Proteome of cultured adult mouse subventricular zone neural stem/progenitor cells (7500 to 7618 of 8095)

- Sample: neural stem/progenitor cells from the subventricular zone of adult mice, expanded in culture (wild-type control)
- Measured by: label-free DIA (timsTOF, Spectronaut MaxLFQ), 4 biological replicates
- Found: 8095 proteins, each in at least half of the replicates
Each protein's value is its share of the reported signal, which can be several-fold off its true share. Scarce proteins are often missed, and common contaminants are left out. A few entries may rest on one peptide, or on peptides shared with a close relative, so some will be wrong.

| gene | accession | protein name | abundance (ppm) |
| --- | --- | --- | --- |
| Tnfrsf19 | Q9JLL3 | Tumor necrosis factor receptor superfamily member 19 | 1.1 |
| Q91WE4 | Q91WE4 | UPF0729 protein C18orf32 homolog | 1.1 |
| Rragd | Q7TT45 | Ras-related GTP-binding protein D | 1.1 |
| Septin4 | P28661 | Septin-4 | 1.1 |
| Tuba1c | P68373 | Tubulin alpha-1C chain | 1 |
| Hipk1/Hipk2 | O88904 | Homeodomain-interacting protein kinase 1 | 1 |
| Cited1 | P97769 | Cbp/p300-interacting transactivator 1 | 1 |
| Uimc1 | Q5U5Q9 | BRCA1-A complex subunit RAP80 | 1 |
| Enkd1 | Q7TSV9 | Enkurin domain-containing protein 1 | 1 |
| Usb1 | Q91W78 | U6 snRNA phosphodiesterase 1 | 1 |
| Cep128 | Q8BI22 | Centrosomal protein of 128 kDa | 1 |
| Flrt2 | Q8BLU0 | Leucine-rich repeat transmembrane protein FLRT2 | 1 |
| Atxn7l3 | A2AWT3 | Ataxin-7-like protein 3 | 1 |
| Ccnb2 | P30276 | G2/mitotic-specific cyclin-B2 | 1 |
| Trappc14 | Q3UTZ3 | Trafficking protein particle complex subunit 14 | 1 |
| Tex9 | Q9D845 | Testis-expressed protein 9 | 1 |
| Dram2 | Q9CR48 | DNA damage-regulated autophagy modulator protein 2 | 1 |
| Mitd1 | Q8VDV8 | MIT domain-containing protein 1 | 1 |
| Mtf1 | Q07243 | Metal regulatory transcription factor 1 | 1 |
| Zbed6 | D2EAC2 | Zinc finger BED domain-containing protein 6 | 1 |
| Q99KU6 | Q99KU6 | Bombesin receptor-activated protein C6orf89 homolog | 1 |
| Celsr3 | Q91ZI0 | Cadherin EGF LAG seven-pass G-type receptor 3 | 1 |
| Ppp2r3c | Q9JK24 | Serine/threonine-protein phosphatase 2A regulatory subunit B'' subunit gamma | 1 |
| Ung | P97931 | Uracil-DNA glycosylase | 1 |
| Coro1a | O89053 | Coronin-1A | 1 |
| Cep162 | Q6ZQ06 | Centrosomal protein of 162 kDa | 1 |
| Kdelr1 | Q99JH8 | ER lumen protein-retaining receptor 1 | 1 |
| Rsrp1 | Q3UC65 | Arginine/serine-rich protein 1 | 1 |
| Znf276 | Q8CE64 | Zinc finger protein 276 | 1 |
| Q9DAY5 | Q9DAY5 | UPF0669 protein C6orf120 homolog | 1 |
| Cfap410 | Q8C6G1 | Cilia- and flagella-associated protein 410 | 1 |
| Ntn4 | Q9JI33 | Netrin-4 | 1 |
| Gdpgp1 | Q3TLS3 | GDP-D-glucose phosphorylase 1 | 0.99 |
| Sav1 | Q8VEB2 | Protein salvador homolog 1 | 0.99 |
| Sdhaf3 | Q8BQU3 | Succinate dehydrogenase assembly factor 3, mitochondrial | 0.99 |
| Tap1 | P21958 | Antigen peptide transporter 1 | 0.99 |
| Mrps18c | Q8R2L5 | Small ribosomal subunit protein bS18m | 0.99 |
| Mnt | O08789 | Max-binding protein MNT | 0.98 |
| Pitpnm2 | Q6ZPQ6 | Membrane-associated phosphatidylinositol transfer protein 2 | 0.98 |
| Pex11a | Q9Z211 | Peroxisomal membrane protein 11A | 0.98 |
| Msl2 | Q69ZF8 | E3 ubiquitin-protein ligase MSL2 | 0.98 |
| Ildr2 | B5TVM2 | Immunoglobulin-like domain-containing receptor 2 | 0.98 |
| Fry | E9Q8I9 | Protein furry homolog | 0.98 |
| Bcorl1 | A2AQH4 | BCL-6 corepressor-like protein 1 | 0.98 |
| Trdmt1 | O55055 | tRNA (cytosine(38)-C(5))-methyltransferase | 0.97 |
| Col11a1 | Q61245 | Collagen alpha-1(XI) chain | 0.97 |
| Sod3 | O09164 | Extracellular superoxide dismutase [Cu-Zn] | 0.97 |
| Shc4 | Q6S5L9 | SHC-transforming protein 4 | 0.97 |
| Katnbl1 | Q9CWJ3 | KATNB1-like protein 1 | 0.97 |
| Lyst | P97412 | Lysosomal-trafficking regulator | 0.97 |
| Ston2 | Q8BZ60 | Stonin-2 | 0.97 |
| Foxo1 | Q9R1E0 | Forkhead box protein O1 | 0.96 |
| Ubald1 | Q6P3B2 | UBA-like domain-containing protein 1 | 0.96 |
| Peli2 | Q8BST6 | E3 ubiquitin-protein ligase pellino homolog 2 | 0.96 |
| Stk35 | Q80ZW0 | Serine/threonine-protein kinase 35 | 0.96 |
| Cdon | Q32MD9 | Cell adhesion molecule-related/down-regulated by oncogenes | 0.96 |
| Cntln | A2AM05 | Centlein | 0.96 |
| Chst12 | Q99LL3 | Carbohydrate sulfotransferase 12 | 0.95 |
| Dgkd | E9PUQ8 | Diacylglycerol kinase delta | 0.95 |
| PcgF3 | Q8BTQ0 | Polycomb group RING finger protein 3 | 0.95 |
| Vmp1 | Q99KU0 | Vacuole membrane protein 1 | 0.94 |
| Cmtr2 | Q8BWQ4 | Cap-specific mRNA (nucleoside-2'-O-)-methyltransferase 2 | 0.94 |
| Stil | Q60988 | SCL-interrupting locus protein homolog | 0.94 |
| Zfyve27 | Q3TXX3 | Protrudin | 0.94 |
| Q149G0 | Q149G0 | UPF0561 protein C2orf68 homolog | 0.94 |
| Snx14 | Q8BHY8 | Sorting nexin-14 | 0.94 |
| Znf414 | Q9DCK4 | Zinc finger protein 414 | 0.93 |
| Foxn3 | Q499D0 | Forkhead box protein N3 | 0.93 |
| Rtel1 | Q0VGM9 | Regulator of telomere elongation helicase 1 | 0.93 |
| Tmem41a | Q9D8U2 | Transmembrane protein 41A | 0.93 |
| Arhgap29 | Q8CGF1 | Rho GTPase-activating protein 29 | 0.93 |
| Fgfr3 | Q61851 | Fibroblast growth factor receptor 3 | 0.93 |
| Znf664 | Q4VA44 | Zinc finger protein 664 | 0.93 |
| Cenatac | Q4VA36 | Centrosomal AT-AC splicing factor | 0.92 |
| Naa60 | Q9DBU2 | N-alpha-acetyltransferase 60 | 0.92 |
| Klhl20 | Q8VCK5 | Kelch-like protein 20 | 0.92 |
| Sphk1 | Q8CI15 | Sphingosine kinase 1 | 0.92 |
| Bcam | Q9R069 | Basal cell adhesion molecule | 0.92 |
| Cfap74 | Q3UY96 | Cilia- and flagella-associated protein 74 | 0.92 |
| Lin52 | Q8CD94 | Protein lin-52 homolog | 0.92 |
| Polr3g | Q6NXY9 | DNA-directed RNA polymerase III subunit RPC7 | 0.92 |
| Talpid3 | E9PV87 | Protein TALPID3 | 0.92 |
| Cgrrf1 | Q8BMJ7 | Cell growth regulator with RING finger domain protein 1 | 0.91 |
| Dagla | Q6WQJ1 | Diacylglycerol lipase-alpha | 0.91 |
| Gpx7 | Q99LJ6 | Glutathione peroxidase 7 | 0.91 |
| Fbxo46 | Q8BG80 | F-box only protein 46 | 0.91 |
| Tesk1 | O70146 | Dual specificity testis-specific protein kinase 1 | 0.91 |
| Clock | O08785 | Circadian locomoter output cycles protein kaput | 0.91 |
| Egr1/Egr2/Egr3 | P08046 | Early growth response protein 1 | 0.91 |
| Satb1/Satb2 | Q60611 | DNA-binding protein SATB1 | 0.91 |
| Pbx2 | O35984 | Pre-B-cell leukemia transcription factor 2 | 0.91 |
| Crtc2 | Q3U182 | CREB-regulated transcription coactivator 2 | 0.91 |
| Tlcd1 | Q99JT6 | TLC domain-containing protein 1 | 0.9 |
| Sppl3 | Q9CUS9 | Signal peptide peptidase-like 3 | 0.9 |
| Znhit1 | Q8R331 | Zinc finger HIT domain-containing protein 1 | 0.9 |
| Cyb561d2 | Q9WUE3 | Transmembrane reductase CYB561D2 | 0.9 |
| Eef2kmt | Q3UZW7 | Protein-lysine N-methyltransferase EEF2KMT | 0.9 |
| Ankrd27 | Q3UMR0 | Ankyrin repeat domain-containing protein 27 | 0.9 |
| Entpd4 | Q9DBT4 | Ectonucleoside triphosphate diphosphohydrolase 4 | 0.9 |
| Tmem17 | Q8K0U3 | Transmembrane protein 17 | 0.9 |
| Abhd18 | Q8C1A9 | Protein ABHD18 | 0.89 |
| Mtrr | Q8C1A3 | Methionine synthase reductase | 0.89 |
| Plpp7 | Q91WB2 | Inactive phospholipid phosphatase 7 | 0.89 |
| Zfyve26 | Q5DU37 | Zinc finger FYVE domain-containing protein 26 | 0.89 |
| Ankrd16 | A2AS55 | Ankyrin repeat domain-containing protein 16 | 0.89 |
| Plekhb1 | Q9QYE9 | Pleckstrin homology domain-containing family B member 1 | 0.89 |
| Det1 | Q9D0A0 | DET1 homolog | 0.89 |
| C9orf72 | Q6DFW0 | Guanine nucleotide exchange factor C9orf72 homolog | 0.88 |
| Sfxn2 | Q925N2 | Sideroflexin-2 | 0.88 |
| Irak4 | Q8R4K2 | Interleukin-1 receptor-associated kinase 4 | 0.88 |
| Akap5 | D3YVF0 | A-kinase anchor protein 5 | 0.88 |
| Ankrd13c | Q3UX43 | Ankyrin repeat domain-containing protein 13C | 0.88 |
| Furin | P23188 | Furin | 0.87 |
| Rbis | Q0VG62 | Ribosomal biogenesis factor | 0.87 |
| Fbxo45 | Q8K3B1 | F-box/SPRY domain-containing protein 1 | 0.87 |
| Trim11 | Q99PQ2 | E3 ubiquitin-protein ligase TRIM11 | 0.87 |
| Atg101 | Q9D8Z6 | Autophagy-related protein 101 | 0.87 |
| Kctd16 | Q5DTY9 | BTB/POZ domain-containing protein KCTD16 | 0.87 |
| Rnf170 | Q8CBG9 | E3 ubiquitin-protein ligase RNF170 | 0.87 |